# Germination-specific cysteine protease 1 (GCP1), Arabidopsis thaliana [Q94B08]

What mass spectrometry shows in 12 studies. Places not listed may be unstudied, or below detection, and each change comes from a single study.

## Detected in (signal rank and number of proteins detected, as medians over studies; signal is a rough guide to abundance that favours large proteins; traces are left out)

* seedling: no. 1500 of 4400 (6 studies, 110 to 2400)
* whole plant: no. 6300 of 10000 (1 study)

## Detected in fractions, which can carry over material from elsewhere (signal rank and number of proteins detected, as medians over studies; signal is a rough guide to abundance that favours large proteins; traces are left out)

* hypocotyl, cytosol: no. 190 of 1700 (1 study)
* seedling, heat-stable proteome: no. 180 of 650 (1 study)
* hypocotyl, membranes: no. 240 of 910 (1 study)

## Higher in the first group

* imbibed (48 h) vs after-ripened seeds, monosomal fraction — seeds of Arabidopsis thaliana accession Col-0 — quantified only in Col IM mono (n=3)

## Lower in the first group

* 72 h vs 48 h after imbibition — seeds of Arabidopsis thaliana Col-0 — 1.6-fold (n=3)
* Cvi-0 vs Col-0, imbibed seeds, monosomal fraction — seeds of Arabidopsis thaliana accession Cvi-0 vs seeds of Arabidopsis thaliana accession Col-0 — 9.3-fold (n=3)
* 24 h white light vs 0 h (etiolated) — whole seedlings of Arabidopsis thaliana Col-0 grown 3 days in the dark — 1.7-fold (n=3)
* 48 h white light vs 0 h (etiolated) — whole seedlings of Arabidopsis thaliana Col-0 grown 3 days in the dark — 2.1-fold (n=3)
* 72 h white light vs 0 h (etiolated) — whole seedlings of Arabidopsis thaliana Col-0 grown 3 days in the dark — 2.6-fold (n=3)
* 96 h white light vs 0 h (etiolated) — whole seedlings of Arabidopsis thaliana Col-0 grown 3 days in the dark — 3.1-fold (n=3)
* rof1 rof2 double mutant vs wild type, both after heat acclimation at 37 °C — rof1 rof2 double mutant Arabidopsis thaliana seedlings vs wild-type Arabidopsis thaliana seedlings — 3.5-fold (n=3)
* carbon starvation vs control with carbon — Arabidopsis thaliana Col-0 plants — 1.9-fold (n=4)
* nitrogen starvation vs control with nitrogen — Arabidopsis thaliana Col-0 plants — 4-fold (n=4)
* nitrogen starvation vs control with nitrogen, in atg8 nine-gene mutant — Arabidopsis thaliana plants — quantified only in atg8 control (n=4)